## NCALD Neurocalcin-delta in Equus caballus

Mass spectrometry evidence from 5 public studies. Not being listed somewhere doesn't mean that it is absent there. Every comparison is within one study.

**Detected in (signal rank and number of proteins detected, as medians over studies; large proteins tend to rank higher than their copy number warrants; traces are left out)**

- articular cartilage; #1400 of 3000 (1 study)
- superficial digital flexor tendon; #1800 of 4600 (1 study)
- deep digital flexor tendon; #1800 of 3900 (1 study)
- right atrium; #1800 of 3900 (2 studies, 1500 to 2100)
- endometrium; #1400 of 2000 (1 study)
- common digital extensor tendon; #2000 of 3800 (1 study)
- left atrium; #2400 of 3800 (2 studies, 2100 to 2700)
- right ventricle; #2900 of 4600 (1 study)